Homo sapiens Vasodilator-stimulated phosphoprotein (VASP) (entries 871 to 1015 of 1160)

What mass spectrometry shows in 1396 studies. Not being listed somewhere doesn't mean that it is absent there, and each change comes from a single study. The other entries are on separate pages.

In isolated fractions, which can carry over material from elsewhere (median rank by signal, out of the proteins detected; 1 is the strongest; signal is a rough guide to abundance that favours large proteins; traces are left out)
K562 cells, NP-40-soluble fraction: rank 980 of 5400 (1 study)
MOLM-14 cells, extracellular vesicles: rank 720 of 2800 (1 study)
Huh7 cells, cytoplasm: rank 1000 of 5700 (1 study)
MDA-MB-231 cells, culture medium: rank 730 of 2800 (2 studies)
KBM-7 cells, chromatin: rank 790 of 3200 (1 study)
dental pulp stem cells, culture medium: rank 670 of 2300 (1 study)
3D bone model, culture medium: rank 680 of 2300 (1 study)
HNSCC cell lines, culture medium: rank 790 of 3000 (1 study)
PNT2 cells, membranes: rank 800 of 3000 (1 study)
HCT116 cells, nucleus: rank 1000 of 4700 (1 study)
MCF7 cells, extracellular vesicles: rank 750 of 2600 (1 study)
pancreatic cancer cell lines, cell surface: rank 890 of 3600 (1 study)
pancreatic ductal adenocarcinoma cells, secretome: rank 840 of 3100 (1 study)
16HBE14o- cells, microvesicles: rank 940 of 3800 (1 study)
HEK293T cells, extracellular vesicles: rank 1000 of 4200 (1 study)
cerebral cortex, microvessels: rank 1200 of 6100 (1 study)
ASC52telo cells, extracellular vesicles: rank 970 of 3700 (1 study)
virions (Zaire ebolavirus with Homo sapiens): rank 940 of 3300 (1 study)
H1299 cells, nuclear inclusions: rank 950 of 3300 (1 study)
PC-3 cells, extracellular vesicles: rank 990 of 3600 (1 study)
SW480 cells, culture medium: rank 1200 of 5100 (1 study)
induced pluripotent stem cells, mitochondria-enriched membranes: rank 970 of 3300 (1 study)
plasma cells, cell surface: rank 1000 of 3500 (1 study)
retina, lysis buffer extract: rank 1300 of 4400 (1 study)
16HBE14o- cells, microvesicles (Homo sapiens with Mycobacteroides abscessus): rank 1300 of 4500 (1 study)
IMR-90 cells, insoluble fraction: rank 1700 of 7300 (1 study)
A549 cells, early endosomes (Homo sapiens with Influenza A virus): rank 2000 of 7400 (1 study)

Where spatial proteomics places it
cytoplasm: MRC-5 cells, fibroblasts
cytosol: HFFF2 cells, SGBS adipocytes, SGBS preadipocytes

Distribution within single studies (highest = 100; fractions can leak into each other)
haematopoietic and lymphoid cancer cell lines 100, thyroid cancer cells 93, kidney cancer cell lines 89, large intestine cancer cell lines 74, down to endometrium cancer cell lines 36
HCC70 cells 100, HCC1954 cells 98, HCC1937 cells 70, MCF7 cells 59, down to HCC1187 cells 48
HCC1143 cells 100, BT-20 cells 96, HCC38 cells 70, HCC1419 cells 64, down to MDA-MB-157 cells 29
HCC1937 cells 100, MDA-MB-468 cells 67, MDA-MB-231 cells 47, BT-549 cells 46, down to HCC1599 cells 31
induced pluripotent stem cells 100, neural progenitor cells 39, cortical neurons 22
Kupffer cells 100, hepatic stellate cells 96, liver sinusoidal endothelial cells 84, hepatocytes 8
foreskin fibroblasts 100, induced pluripotent stem cells 67, embryoid bodies 41
HT-29 cells 100, induced pluripotent stem cells 61, RKO cells 57
UT-7 cells 100, HEL92.1.7 cells 96, SET-2 cells 87, MV4-11 cells 64, down to RS4;11 cells 10
TALL-104 cells 100, COG-LL-356h cells 81, CCRF-SB cells 74, CCRF-HSB-2 cells 48, down to ALL-PO cells 15
AsPC-1 cells 100, MIA PaCa-2 cells 61, Hs 766T cells 43, PL45 cells 31
Caco-2 cells membranes 100, PNT2 cells membranes 71, SK-BR-3 cells membranes 26
MKN cells 100, NUGC cells 76, HFE cells 44
iPSC-derived endothelial cells 100, HUVEC 76, induced pluripotent stem cells 29
CAL-33 cells 100, SK-N-AS cells 73, Jurkat cells 18, HEK293T cells 16
vertebra 100, skull 53, pelvis 41
stromal vascular fraction 100, white adipose tissue 81, adipocytes 14
RPE1 cells 100, U2OS cells 65, HCT116 cells 34, HEK293T cells 12
HLF cells 100, SNU-182 cells 89, HLE cells 77, Hep3B cells 72, down to HuH-6 cells 22
NCI-H2030 cells 100, K562 cells 96, BLM cells 64, MCF7 cells 50, down to NCI-H1975 cells 16
AsPC-1 cells 100, SW1990 cells 42, MIA PaCa-2 cells 18, HPAC cells 17, down to Panc 10.05 cells 10
MCF7 cells 100, A549 cells 92, GAMG cells 71, RKO cells 58, down to LNCaP cells 15
HLF cells 100, SNU-182 cells 89, HLE cells 78, Hep3B cells 72, down to Huh-6 cells 22
NCI-H23 cells culture medium 100, NCI-H1437 cells culture medium 47, NCI-H1975 cells culture medium 42
GIN31 cells membranes 100, astrocytes membranes 56, GIN8 cells membranes 51, GIN28 cells membranes 35
pancreatic stellate cells 100, PANC-1 and stellate cell co-culture 45, PANC-1 cells 32
pancreatic stellate cells 100, PANC-1 and stellate cell co-culture 56, PANC-1 cells 41
JHOC-5 cells 100, KURAMOCHI cells 87, A2780 cells 57, SK-OV-3 cells 56, down to CaOV3 cells 21
MCF-12F cells mitochondria 100, MDA-MB-231 cells mitochondria 62, T47D cells mitochondria 11
MOLM-16 cells 100, NOMO-1 cells 62, K562 cells 41

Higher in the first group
dexamethasone (1 µM, 48 h) vs untreated [human A549 lung adenocarcinoma cells]: 1.6x (n=4)
24 h after induction vs uninduced, both DMSO vehicle [chromatin fraction of human BLaER1 cells]: 1.9x (n=3)
activated platelet-rich plasma vs platelet-poor plasma [blood plasma fractions of elderly patients after depletion of abundant proteins]: 6.3x (n=32)
COVID-19 patients vs healthy controls [high-abundance-protein-depleted serum from adult humans]: 1.5x (n=7)
RS-35d (20 µM, 24 h) vs DMSO vehicle [human BxPC-3 pancreatic ductal adenocarcinoma cells]: 1.7x (n=3)
SARS-CoV-2 infection (24 h) vs mock [human Calu-3 cells]: 1.8x (n=3)
hESC-macrophage engraftment vs no macrophages, day 3 [engineered cardiac microtissues from human embryonic stem cell-derived cardiomyocytes and fibroblasts]: 2.3x (n=7)
subarachnoid hemorrhage vs control [cerebrospinal fluid from human patients]: 5.4x (n=4)
active eosinophilic esophagitis vs controls without active disease [esophageal biopsies from people]: 1.8x (n=15)
neoplastic parenchyma vs histologically healthy acinar parenchyma [microdissected parenchymal regions of pancreas from pancreatic ductal adenocarcinoma patients]: 3x (n=9)
hydrocortisone (2.75 µM, 48 h) vs vehicle [human H1944 lung adenocarcinoma cells grown after hormone deprivation]: 1.7x (n=3)
auxin-induced UPF1 depletion (24 h) vs DMSO [human HCT116 cells with auxin-inducible degron-tagged UPF1]: 1.6x (n=4)
CSC-enriched spheroids in serum-free 3D culture vs adherent parental cells in serum-containing medium [human HCT116 colorectal cancer cells]: 1.7x (n=3)
KRAS G13D vs wild-type KRAS expression [human HEK293 Flp-In T-REx cells with tetracycline-induced KRAS-APEX2 fusion]: 1.9x (n=3)
MRPS27 knockout vs wild type [human HEK293 cells]: 1.8x (n=4)
MRPS31 knockout vs wild type [human HEK293 cells]: 2x (n=4)
15 µM BI8626 (24 h) vs DMSO vehicle [human HEK293T cells]: 1.6x (n=4)
HNF4A DNA-binding domain deletion vs wild type, at day 9 [hepatic progenitor cells (day 9 of differentiation) derived from human embryonic stem cells]: 1.6x (n=4)
sodium butyrate (0.5 mM, 5 days) vs undifferentiated [human HL-60 clone 15 cells]: 1.5x (n=4)
sodium butyrate plus IL-5 (5 days) vs undifferentiated [human HL-60 clone 15 cells]: 1.6x (n=4)
PSTK knockout vs wild type, both treated with BSO [human HT-1080 cells]: 1.6x (n=5)
day 7 vs day 0 of differentiation [human imBMEP-A immortalized bone marrow erythroid progenitor cells]: 1.8x (n=8)
day 1 vs day 0 of neuronal differentiation [H9 human embryonic stem cells differentiating into induced neurons by NGN2 induction]: 2x (n=2)
day 2 vs day 0 of neuronal differentiation [H9 human embryonic stem cells differentiating into induced neurons by NGN2 induction]: 1.6x (n=2)
pro-fibrotic conditions (no bFGF, higher seeding density) vs control (bFGF) [decellularized extracellular matrix deposited by iPSC-derived cardiac fibroblasts]: 2.1x (n=3)
iPSC-derived endothelial cells (day 21) vs undifferentiated iPSCs [human iPSC-derived endothelial cells vs human induced pluripotent stem cells]: 3.4x (n=3)
day 1 vs day 0 of doxycycline-induced NGN3 differentiation [human NGN3-inducible iPSC-derived neurons (NGN3m line) differentiated in culture]: 1.7x (n=3)
day 4 of differentiation vs day 0 iPSCs [human Ff-I01 iPSCs differentiated into hepatocyte-like cells in 2D culture]: 1.3x (n=2)
activation for 6 h vs unstimulated [human Jurkat T cells]: 1.9x (n=3)
activation for 18 h vs unstimulated [human Jurkat T cells]: 2.1x (n=3)
chronic BRAF-inhibitor resistant vs parental, both DMSO-treated [human K029A melanoma cells]: 2.7x (n=3)
PMA vs untreated, in SNORD98-inactivated cells [human K562 cells with SNORD98 gene inactivated]: 1.5x (n=4)
PMA vs untreated, in SNORD91A-inactivated cells [human K562 cells with SNORD91A gene inactivated]: 1.6x (n=4)
MYLIP knockdown vs non-targeting control [lysosomes isolated by Lyso-IP from human K562 CRISPRi cells (total lysosomal extract)]: 1.4x (n=3)
polyomavirus BK nephropathy vs stable graft function control [formalin-fixed paraffin-embedded kidney transplant biopsies from patients]: quantified only in BK nephropathy (n=5, technical repeats)
lymphocyte-rich hepatocellular carcinoma vs adjacent normal tissue [formalin-fixed paraffin-embedded liver tissue from patients with hepatocellular carcinoma]: 1.7x (n=13)
severe alcohol-related hepatitis vs healthy liver [RIPA-soluble protein fraction of human liver tissue]: 1.8x (n=11)
10 nM R1881 vs ethanol vehicle [human LNCaP cells grown in charcoal-stripped serum medium]: 1.9x (n=3)
long-term estrogen-deprived (LTED) vs parental, both serum-starved and unstimulated [human MCF7 breast cancer cells]: 1.7x (n=3)
tamoxifen-resistant (TAMR) vs parental, both serum-starved and unstimulated [human MCF7 breast cancer cells]: 1.6x (n=3)
long-term estrogen deprivation vs parental regular medium [human MCF7 breast cancer cells]: 1.6x (n=3)
PMA (96 h) vs untreated [human MO3.13 oligodendroglial cell line]: 1.5x (n=3)
PMA vs untreated [human MO3.13 oligodendroglial cell line]: 1.8x (n=3)
M1 polarization (LPS + IFN-gamma) vs M2 polarization (IL-4 + IL-13) [in vitro polarized macrophages derived from blood monocytes of healthy donors]: 1.7x (n=3)
IGF1 supplementation vs none, day 3 of differentiation [primary human myotubes differentiated in culture from skeletal muscle myoblasts in serum-free medium]: 2x (n=4)
IGF1 supplementation vs none, day 5 of differentiation [primary human myotubes differentiated in culture from skeletal muscle myoblasts in serum-free medium]: 2.1x (n=4)
IGF1 supplementation vs none, day 7 of differentiation [primary human myotubes differentiated in culture from skeletal muscle myoblasts in serum-free medium]: 2.1x (n=4)
IGF1 supplementation vs none, day 8 of differentiation [primary human myotubes differentiated in culture from skeletal muscle myoblasts in serum-free medium]: 1.7x (n=4); this study has 3 more such comparisons
acinar cell carcinoma vs normal [formalin-fixed paraffin-embedded pancreas tissue from people]: 3.7x (n=9)
pancreatoblastoma vs normal [formalin-fixed paraffin-embedded pancreas tissue from people]: 3.9x (n=9)
pancreatic ductal adenocarcinoma vs normal [formalin-fixed paraffin-embedded pancreas tissue from people]: 11x (n=9)
signet ring carcinoma cells vs non-cancerous epithelial cells [laser-microdissected cells from formalin-fixed prostate tissue of a patient with signet ring cell carcinoma]: 2.5x (n=3)
12 h after enzymatic dissociation vs undissociated monolayer [human induced pluripotent stem cell-derived retinal pigment epithelium monolayers]: 1.7x (n=3)
48 h after enzymatic dissociation vs undissociated monolayer [human induced pluripotent stem cell-derived retinal pigment epithelium monolayers]: 1.9x (n=3)
CTCF degradation by IAA (48 h) vs untreated [human SEM B-cell acute lymphoblastic leukemia cells carrying an auxin-inducible degron on CTCF]: 1.4x (n=3)
FT671 vs DMSO, undifferentiated [human SH-SY5Y neuroblastoma cells]: 1.6x (n=3)
retinoic acid then retinoic acid plus TPA in 10% FBS for 6 days vs undifferentiated [human SH-SY5Y neuroblastoma cells]: 1.6x (n=3)
retinoic acid then retinoic acid plus TPA in 3% FBS for 6 days vs undifferentiated [human SH-SY5Y neuroblastoma cells]: 1.6x (n=3)
2 days after wounding vs 1 day after wounding [full-thickness skin biopsies from leg wounds of healthy older adults]: 1.6x (n=14)
7 days after wounding vs 1 day after wounding [full-thickness skin biopsies from leg wounds of healthy older adults]: 1.4x (n=14)
500 nM decitabine vs untreated [human SKOV3-IP1 ovarian cancer cells]: 1.6x (n=3)
periprosthetic joint infection vs non-infectious arthroplasty failure [sonicate fluid from arthroplasty components removed at revision surgery from people]: 2.6x (n=24)
PMA (24 h) vs untreated [human wild-type THP-1 cells]: 1.7x (n=4)
PMA (24 h) vs untreated, in CAPN2 knockout cells [human CAPN2-knockout THP-1 cells]: 1.9x (n=4)
PMA-differentiated M0 macrophages vs undifferentiated THP-1 monocytes [PMA-differentiated human THP-1 macrophages vs human THP-1 cells]: 2.2x (n=3)
prostratin vs untreated [human U1 promonocytic cells latently infected with HIV-1]: 1.6x (n=3)
DON plus prostratin vs untreated [human U1 promonocytic cells latently infected with HIV-1]: 1.4x (n=3)
prostratin vs untreated [human U937 promonocytic cells]: 1.4x (n=3)
reconditioning with whole blood vs decellularized [tissue-engineered human veins]: 7.1x (n=15)
etoposide-resistant WERI-ETOR vs parental WERI-RB1 [human WERI-RB1 retinoblastoma cells]: 1.6x (n=5)

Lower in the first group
22Rv1 prostate cancer cells vs benign RWPE-1 cells, both in MEM [human 22Rv1 prostate cancer cells vs human RWPE-1 benign prostate epithelial cells]: 2.4x (n=3)
adrenocortical tumour vs normal adrenal tissue [adrenal gland tissue from children]: 1.5x (n=32)
term vs second trimester gestation [extracellular vesicles isolated from human amniotic fluid]: 2x (n=6)
SARS-CoV-2 infection vs mock [primary human brain astrocytes cultured from healthy cortical tissue]: 1.6x (n=3)
HIV-1 and SARS-CoV-2 co-infection vs mock [primary human brain astrocytes cultured from healthy cortical tissue]: 2x (n=3)
EBV infection (4 days) vs uninfected [primary B cells isolated from human peripheral blood and cultured]: 1.7x (n=3)
EBV infection (7 days) vs uninfected [primary B cells isolated from human peripheral blood and cultured]: 1.8x (n=3)
EBV infection (14 days) vs uninfected [primary B cells isolated from human peripheral blood and cultured]: 1.8x (n=3)
EBV infection (28 days) vs uninfected [primary B cells isolated from human peripheral blood and cultured]: 1.7x (n=3)
adipogenic differentiation (14 days) vs undifferentiated [human bone marrow-derived mesenchymal stromal cells expanded in culture]: 1.9x (n=5)
alpha variant SARS-CoV-2 (7 days) vs not infected [human Calu-3 lung adenocarcinoma cells]: 1.3x (n=3)
TWS119 (7 µmol/L) vs DMSO [chronically stimulated human primary CD8+ T cells expanded in culture]: 2x (n=3)
day 25 vs day 0 of differentiation [human cerebral organoids derived from stem cells]: 1.5x (n=4)
day 43 vs day 0 of differentiation [human cerebral organoids derived from stem cells]: 2x (n=4)
day 70 vs day 0 of differentiation [human cerebral organoids derived from stem cells]: 2x (n=4)
day 120 vs day 0 of differentiation [human cerebral organoids derived from stem cells]: 2.1x (n=4)